Mpcp (Phosphate carrier protein, mitochondrial), Drosophila melanogaster

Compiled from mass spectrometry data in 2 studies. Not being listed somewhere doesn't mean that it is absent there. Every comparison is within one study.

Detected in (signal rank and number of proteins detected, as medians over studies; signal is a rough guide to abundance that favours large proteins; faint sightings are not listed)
whole body  no. 230 of 3100 (1 study)

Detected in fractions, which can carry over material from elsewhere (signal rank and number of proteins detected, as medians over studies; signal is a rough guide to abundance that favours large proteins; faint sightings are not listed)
L2-4 cells, final pellet  no. 190 of 3300 (1 study)
L2-4 cells, membranes  no. 250 of 3900 (1 study)
L2-4 cells, soluble nuclear extract  no. 280 of 3800 (1 study)
L2-4 cells, chromatin  no. 660 of 3400 (1 study)
L2-4 cells, cytoplasm  no. 870 of 3300 (1 study)